# Proteins in serum-free conditioned medium from human NCI-H1975 lung adenocarcinoma cells (1 to 163 of 4590)

NCI-H1975 is a human lung adenocarcinoma cell line that carries activating and drug-resistance mutations in EGFR. The cells were grown in serum-containing RPMI, washed, and left to condition serum-free RPMI for 24 hours. The medium was then cleared and concentrated for proteomics. The study compared secretomes like this one for their effects on endothelial plasticity.

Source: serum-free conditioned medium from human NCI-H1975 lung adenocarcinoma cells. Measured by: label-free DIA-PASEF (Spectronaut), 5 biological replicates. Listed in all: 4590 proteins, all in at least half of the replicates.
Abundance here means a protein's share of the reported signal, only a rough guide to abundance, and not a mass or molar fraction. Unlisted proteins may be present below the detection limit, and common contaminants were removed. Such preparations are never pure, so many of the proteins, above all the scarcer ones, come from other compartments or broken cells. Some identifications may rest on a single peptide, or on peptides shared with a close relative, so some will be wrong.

ACTB Actin, cytoplasmic 1 [P60709]	2.9%, annotated in: cytoplasm and cytoskeleton
TGFBI Transforming growth factor-beta-induced protein ig-h3 [Q15582]	1.6%, annotated in: secreted and extracellular space
ALDOA Fructose-bisphosphate aldolase A [P04075]	1.4%, annotated in: cytoplasm and myofibril
PKM Pyruvate kinase PKM [P14618]	1.3%, annotated in: cytoplasm and nucleus
LDHA L-lactate dehydrogenase A chain [P00338]	1.2%, annotated in: cytoplasm
S100A6 Protein S100-A6 [P06703]	1.2%, annotated in: nucleus and cytoplasm
UBB/UBC Polyubiquitin-B [P0CG47]	1.1%, annotated in: cytoplasm and nucleus
TPI1 Triosephosphate isomerase [P60174]	1%, annotated in: cytoplasm
LGALS3BP Galectin-3-binding protein [Q08380]	1%, annotated in: secreted and extracellular space
PPIA Peptidyl-prolyl cis-trans isomerase A [P62937]	0.95%, annotated in: cytoplasm and secreted
HSP90AB1 Heat shock protein HSP 90-beta [P08238]	0.82%, annotated in: cytoplasm and melanosome
FN1 Fibronectin [P02751]	0.81%, annotated in: secreted and extracellular space
NME2 Nucleoside diphosphate kinase B [P22392]	0.8%, annotated in: cytoplasm and cell projection
HSP90AA1 Heat shock protein HSP 90-alpha [P07900]	0.78%, annotated in: nucleus and cytoplasm
PSAP Prosaposin [P07602]	0.7%, annotated in: lysosome and secreted
CST3 Cystatin-C [P01034]	0.69%, annotated in: secreted
SLIT1 Slit homolog 1 protein [O75093]	0.67%, annotated in: secreted
PLAU Urokinase-type plasminogen activator [P00749]	0.66%, annotated in: secreted
EEF1A1 Elongation factor 1-alpha 1 [P68104]	0.65%, annotated in: cytoplasm and nucleus
CTSD Cathepsin D [P07339]	0.62%, annotated in: lysosome and melanosome
KRT19 Keratin, type I cytoskeletal 19 [P08727]	0.59%
YWHAZ 14-3-3 protein zeta/delta [P63104]	0.59%, annotated in: cytoplasm and melanosome
HSPA8 Heat shock cognate 71 kDa protein [P11142]	0.59%, annotated in: cytoplasm and melanosome
EEF2 Elongation factor 2 [P13639]	0.59%, annotated in: cytoplasm and nucleus
CFL1 Cofilin-1 [P23528]	0.56%, annotated in: nucleus and cytoplasm
NPC2 NPC intracellular cholesterol transporter 2 [P61916]	0.55%, annotated in: secreted and endoplasmic reticulum
AGRN Agrin [O00468]	0.55%, annotated in: secreted and extracellular space
TNFRSF12A Tumor necrosis factor receptor superfamily member 12A [Q9NP84]	0.53%, annotated in: membrane
QSOX1 Sulfhydryl oxidase 1 [O00391]	0.53%, annotated in: Golgi and secreted
CD44 CD44 antigen [P16070]	0.51%, annotated in: cell membrane and cell projection
LGALS1 Galectin-1 [P09382]	0.49%, annotated in: secreted and extracellular space
PGK1 Phosphoglycerate kinase 1 [P00558]	0.47%, annotated in: cytoplasm and cytosol
PFN1 Profilin-1 [P07737]	0.46%, annotated in: cytoplasm and cytoskeleton
ANXA1 Annexin A1 [P04083]	0.46%, annotated in: nucleus and cytoplasm
TUBB4B Tubulin beta-4B chain [P68371]	0.45%, annotated in: cytoplasm and cytoskeleton
TAGLN2 Transgelin-2 [P37802]	0.42%
THBS1 Thrombospondin-1 [P07996]	0.4%, annotated in: secreted and cell surface
PLTP Phospholipid transfer protein [P55058]	0.4%, annotated in: secreted and nucleus
COTL1 Coactosin-like protein [Q14019]	0.4%, annotated in: cytoplasm and cytoskeleton
LDHB L-lactate dehydrogenase B chain [P07195]	0.39%, annotated in: cytoplasm and mitochondrion
CLSTN1 Calsyntenin-1 [O94985]	0.39%, annotated in: postsynaptic cell membrane and endoplasmic reticulum
H4C1 Histone H4 [P62805]	0.37%, annotated in: nucleus and chromosome
NUCB1 Nucleobindin-1 [Q02818]	0.37%, annotated in: Golgi and cytoplasm
FAM3C Protein FAM3C [Q92520]	0.36%, annotated in: secreted and cytoplasmic vesicle
MIF Macrophage migration inhibitory factor [P14174]	0.35%, annotated in: secreted and cytoplasm
SERPINE1 Plasminogen activator inhibitor 1 [P05121]	0.35%, annotated in: secreted
HSPE1 10 kDa heat shock protein, mitochondrial [P61604]	0.34%, annotated in: mitochondrion
FLNA Filamin-A [P21333]	0.34%, annotated in: cytoplasm and cell cortex
FSCN1 Fascin [Q16658]	0.34%, annotated in: cytoplasm and cytosol
YWHAE 14-3-3 protein epsilon [P62258]	0.33%, annotated in: nucleus and cytoplasm
HSPA1A/HSPA1B Heat shock 70 kDa protein 1A [P0DMV8]	0.33%, annotated in: cytoplasm and nucleus
EIF5A Eukaryotic translation initiation factor 5A-1 [P63241]	0.33%, annotated in: cytoplasm and nucleus
TKT Transketolase [P29401]	0.33%
AKR1B1 Aldo-keto reductase family 1 member B1 [P15121]	0.32%, annotated in: cytoplasm
PLOD3 Multifunctional procollagen lysine hydroxylase and glycosyltransferase LH3 [O60568]	0.32%, annotated in: rough endoplasmic reticulum and endoplasmic reticulum
TIMP2 Metalloproteinase inhibitor 2 [P16035]	0.29%, annotated in: secreted
ALDOC Fructose-bisphosphate aldolase C [P09972]	0.29%
HSPB1 Heat shock protein beta-1 [P04792]	0.28%, annotated in: cytoplasm and nucleus
SPARC SPARC [P09486]	0.27%, annotated in: secreted and extracellular space
PRDX1 Peroxiredoxin-1 [Q06830]	0.27%, annotated in: cytoplasm and melanosome
TXN Thioredoxin [P10599]	0.27%, annotated in: nucleus and cytoplasm
TTN Titin [Q8WZ42]	0.27%, annotated in: cytoplasm and nucleus
B2M Beta-2-microglobulin [P61769]	0.26%, annotated in: secreted and cell surface
SDC1 Syndecan-1 [P18827]	0.26%, annotated in: membrane and secreted
PRSS23 Serine protease 23 [O95084]	0.25%, annotated in: secreted
TIMP1 Metalloproteinase inhibitor 1 [P01033]	0.25%, annotated in: secreted
GSTO1 Glutathione S-transferase omega-1 [P78417]	0.25%, annotated in: cytoplasm and cytosol
FUCA2 Plasma alpha-L-fucosidase [Q9BTY2]	0.25%, annotated in: secreted
IGFBP6 Insulin-like growth factor-binding protein 6 [P24592]	0.25%, annotated in: secreted
LOXL2 Lysyl oxidase homolog 2 [Q9Y4K0]	0.24%, annotated in: secreted and extracellular space
MSN Moesin [P26038]	0.24%, annotated in: cell membrane and cytoplasm
MDH1 Malate dehydrogenase, cytoplasmic [P40925]	0.24%, annotated in: cytoplasm and cytosol
DKK1 Dickkopf-related protein 1 [O94907]	0.24%, annotated in: secreted
CTNNA1 Catenin alpha-1 [P35221]	0.23%, annotated in: cytoplasm and cytoskeleton
RAN GTP-binding nuclear protein Ran [P62826]	0.23%, annotated in: nucleus and cytoplasm
LMNA Prelamin-A/C [P02545]	0.23%, annotated in: nucleus and nucleoplasm
H3C1/H3-3A/H3-4/… Histone H3.1 [P68431]	0.23%, annotated in: nucleus and chromosome
ENO1 Alpha-enolase [P06733]	0.22%, annotated in: cytoplasm and cell membrane
PGAM1 Phosphoglycerate mutase 1 [P18669]	0.22%
ECPAS Proteasome adapter and scaffold protein ECM29 [Q5VYK3]	0.22%, annotated in: endoplasmic reticulum and endosome
HEXB Beta-hexosaminidase subunit beta [P07686]	0.21%, annotated in: lysosome and cytoplasmic vesicle
SHISA5 Protein shisa-5 [Q8N114]	0.21%, annotated in: endoplasmic reticulum and nucleus
CLIC1 Chloride intracellular channel protein 1 [O00299]	0.21%, annotated in: nucleus and cytoplasm
ALCAM CD166 antigen [Q13740]	0.21%, annotated in: cell membrane and cell projection
YWHAG 14-3-3 protein gamma [P61981]	0.2%, annotated in: cytoplasm and cytosol
GPI Glucose-6-phosphate isomerase [P06744]	0.2%, annotated in: cytoplasm and secreted
MET Hepatocyte growth factor receptor [P08581]	0.2%, annotated in: membrane and secreted
MYL6B Myosin light chain 6B [P14649]	0.2%
CDH1 Cadherin-1 [P12830]	0.19%, annotated in: cell junction and adherens junction
PEBP1 Phosphatidylethanolamine-binding protein 1 [P30086]	0.19%, annotated in: cytoplasm
H2AC11/H2AC20/H2AC18/… Histone H2A type 1 [P0C0S8]	0.19%, annotated in: nucleus and chromosome
AMPD3 AMP deaminase 3 [Q01432]	0.19%
YWHAB 14-3-3 protein beta/alpha [P31946]	0.19%, annotated in: cytoplasm and melanosome
APP Amyloid-beta precursor protein [P05067]	0.18%, annotated in: cell membrane and membrane
PDIA3 Protein disulfide-isomerase A3 [P30101]	0.18%, annotated in: endoplasmic reticulum and melanosome
TMSB4X Thymosin beta-4 [P62328]	0.18%, annotated in: cytoplasm and cytoskeleton
IGFBP2 Insulin-like growth factor-binding protein 2 [P18065]	0.17%, annotated in: secreted
RDX Radixin [P35241]	0.17%, annotated in: cell membrane and cytoplasm
ACTBL2 Beta-actin-like protein 2 [Q562R1]	0.17%, annotated in: cytoplasm and cytoskeleton
PPIB Peptidyl-prolyl cis-trans isomerase B [P23284]	0.17%, annotated in: virion and endoplasmic reticulum
SDC4 Syndecan-4 [P31431]	0.17%, annotated in: membrane and secreted
HSPA2 Heat shock-related 70 kDa protein 2 [P54652]	0.17%, annotated in: cytoplasm and cytoskeleton
SET Protein SET [Q01105]	0.16%, annotated in: cytoplasm and cytosol
ANXA2 Annexin A2 [P07355]	0.16%, annotated in: secreted and extracellular space
HNRNPA2B1 Heterogeneous nuclear ribonucleoproteins A2/B1 [P22626]	0.16%, annotated in: nucleus and nucleoplasm
CALM1/CALM2/CALM3 Calmodulin-1 [P0DP23]	0.16%, annotated in: cytoplasm and cytoskeleton
BASP1 Brain acid soluble protein 1 [P80723]	0.16%, annotated in: cell membrane and cell projection
TRIP10 Cdc42-interacting protein 4 [Q15642]	0.16%, annotated in: cytoplasm and cytoskeleton
ACLY ATP-citrate synthase [P53396]	0.16%, annotated in: cytoplasm and cytosol
RAD23B UV excision repair protein RAD23 homolog B [P54727]	0.16%, annotated in: nucleus and cytoplasm
KRT8 Keratin, type II cytoskeletal 8 [P05787]	0.15%, annotated in: cytoplasm and nucleus
EEF1G Elongation factor 1-gamma [P26641]	0.15%
DSG2 Desmoglein-2 [Q14126]	0.15%, annotated in: cell membrane and cell junction
YWHAH 14-3-3 protein eta [Q04917]	0.15%
EZR Ezrin [P15311]	0.15%, annotated in: apical cell membrane and cell projection
TRIM28 Transcription intermediary factor 1-beta [Q13263]	0.15%, annotated in: nucleus
GAPDH Glyceraldehyde-3-phosphate dehydrogenase [P04406]	0.15%, annotated in: cytoplasm and cytosol
HSPD1 60 kDa heat shock protein, mitochondrial [P10809]	0.15%, annotated in: mitochondrion
PCNA Proliferating cell nuclear antigen [P12004]	0.15%, annotated in: nucleus
VIM Vimentin [P08670]	0.15%, annotated in: cytoplasm and cytoskeleton
RPL12 Large ribosomal subunit protein uL11 [P30050]	0.15%, annotated in: cytoplasm
CTSB Cathepsin B [P07858]	0.14%, annotated in: lysosome and melanosome
PRDX6 Peroxiredoxin-6 [P30041]	0.14%, annotated in: cytoplasm and lysosome
DNASE2 Deoxyribonuclease-2-alpha [O00115]	0.14%, annotated in: lysosome
PSMA7 Proteasome subunit alpha type-7 [O14818]	0.14%, annotated in: cytoplasm and nucleus
PPARD Peroxisome proliferator-activated receptor delta [Q03181]	0.14%, annotated in: nucleus
CSTB Cystatin-B [P04080]	0.14%, annotated in: cytoplasm and nucleus
CTHRC1 Collagen triple helix repeat-containing protein 1 [Q96CG8]	0.14%, annotated in: secreted and extracellular space
FSTL1 Follistatin-related protein 1 [Q12841]	0.13%, annotated in: secreted
DDT D-dopachrome decarboxylase [P30046]	0.13%, annotated in: cytoplasm
TPM2 Tropomyosin beta chain [P07951]	0.13%, annotated in: cytoplasm and cytoskeleton
PA2G4 Proliferation-associated protein 2G4 [Q9UQ80]	0.13%, annotated in: cytoplasm and nucleus
AXL Tyrosine-protein kinase receptor UFO [P30530]	0.13%, annotated in: cell membrane
KRT7 Keratin, type II cytoskeletal 7 [P08729]	0.13%, annotated in: cytoplasm
PSMA1 Proteasome subunit alpha type-1 [P25786]	0.13%, annotated in: cytoplasm and nucleus
VCP Transitional endoplasmic reticulum ATPase [P55072]	0.13%, annotated in: cytoplasm and cytosol
HSPA5 Endoplasmic reticulum chaperone BiP [P11021]	0.12%, annotated in: endoplasmic reticulum and melanosome
GPC1 Glypican-1 [P35052]	0.12%, annotated in: cell membrane and endosome
PTMS Parathymosin [P20962]	0.12%
PSMA5 Proteasome subunit alpha type-5 [P28066]	0.12%, annotated in: cytoplasm and nucleus
PABPC1 Polyadenylate-binding protein 1 [P11940]	0.12%, annotated in: cytoplasm and stress granule
EIF4A1 Eukaryotic initiation factor 4A-I [P60842]	0.12%, annotated in: cytoplasm and perinuclear region
MDH2 Malate dehydrogenase, mitochondrial [P40926]	0.12%, annotated in: mitochondrion
ADGRG6 Adhesion G-protein coupled receptor G6 [Q86SQ4]	0.12%, annotated in: cell membrane
AHSA1 Activator of 90 kDa heat shock protein ATPase homolog 1 [O95433]	0.12%, annotated in: cytoplasm and cytosol
GGH Gamma-glutamyl hydrolase [Q92820]	0.12%, annotated in: secreted and extracellular space
GRN Progranulin [P28799]	0.12%, annotated in: secreted and lysosome
ACTG1 Actin, cytoplasmic 2 [P63261]	0.11%, annotated in: cytoplasm and cytoskeleton
DAG1 Dystroglycan 1 [Q14118]	0.11%, annotated in: secreted and extracellular space
PSMA6 Proteasome subunit alpha type-6 [P60900]	0.11%, annotated in: cytoplasm and nucleus
PDIA4 Protein disulfide-isomerase A4 [P13667]	0.11%, annotated in: endoplasmic reticulum and melanosome
RACK1 Small ribosomal subunit protein RACK1 [P63244]	0.11%, annotated in: cell membrane and cytoplasm
P4HB Protein disulfide-isomerase [P07237]	0.11%, annotated in: endoplasmic reticulum and melanosome
GDI1 Rab GDP dissociation inhibitor alpha [P31150]	0.11%, annotated in: cytoplasm and Golgi
FDPS Farnesyl pyrophosphate synthase [P14324]	0.11%, annotated in: cytoplasm
TMSB10 Thymosin beta-10 [P63313]	0.11%, annotated in: cytoplasm and cytoskeleton
RUVBL2 RuvB-like 2 [Q9Y230]	0.11%, annotated in: nucleus and nucleoplasm
CST6 Cystatin-M [Q15828]	0.11%, annotated in: secreted
ACTN4 Alpha-actinin-4 [O43707]	0.1%, annotated in: nucleus and cytoplasm
WDR1 WD repeat-containing protein 1 [O75083]	0.1%, annotated in: cytoplasm and cytoskeleton
ANP32A Acidic leucine-rich nuclear phosphoprotein 32 family member A [P39687]	0.1%, annotated in: nucleus and cytoplasm
SRI Sorcin [P30626]	0.1%, annotated in: cytoplasm and sarcoplasmic reticulum membrane
RPL10A Large ribosomal subunit protein uL1 [P62906]	0.1%, annotated in: cytoplasm

Extracellular matrix and secreted proteins rank high: TGFBI, galectin-3-binding protein, fibronectin, agrin, SLIT1, thrombospondin-1 and cystatin C. The plasminogen system is also represented, by urokinase (PLAU) and its inhibitor PAI-1. Cytosolic glycolytic enzymes and actin also rank highly, probably from cell leakage or vesicles.